**A0A287FPI1 Uncharacterized protein, Hordeum vulgare**

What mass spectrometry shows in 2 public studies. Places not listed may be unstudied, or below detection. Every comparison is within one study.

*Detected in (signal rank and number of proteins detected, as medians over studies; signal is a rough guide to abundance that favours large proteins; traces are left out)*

  root tip: no. 1100 of 3900 (1 study)
  shoot: no. 780 of 1800 (1 study)
  root: no. 1000 of 1900 (1 study)

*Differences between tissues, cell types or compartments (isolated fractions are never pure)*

  shoot vs root, untreated, in Hordeum vulgare: 1.7-fold higher (n=3)